## Photosystem II reaction center protein H (psbH), Oryza sativa

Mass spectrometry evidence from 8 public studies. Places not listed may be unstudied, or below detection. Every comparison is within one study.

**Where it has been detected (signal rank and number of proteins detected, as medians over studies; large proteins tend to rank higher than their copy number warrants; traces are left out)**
- leaf [rank 96 of 6200 (5 studies, 29 to 2400)]
- leaf (Oryza sativa with Schizotetranychus oryzae) [rank 49 of 510 (1 study)]
- seedling [rank 540 of 4200 (1 study)]
- shoot (Oryza sativa with Rhizoctonia solani) [rank 1300 of 4300 (1 study)]
- shoot [rank 1400 of 4300 (1 study)]

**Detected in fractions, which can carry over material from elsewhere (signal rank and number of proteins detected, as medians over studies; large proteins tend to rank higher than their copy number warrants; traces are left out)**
- shoot, extracellular vesicles [rank 24 of 3900 (1 study)]
- shoot, extracellular vesicles (Oryza sativa with Rhizoctonia solani) [rank 140 of 3300 (1 study)]
- chloroplasts, membranes [rank 87 of 440 (1 study)]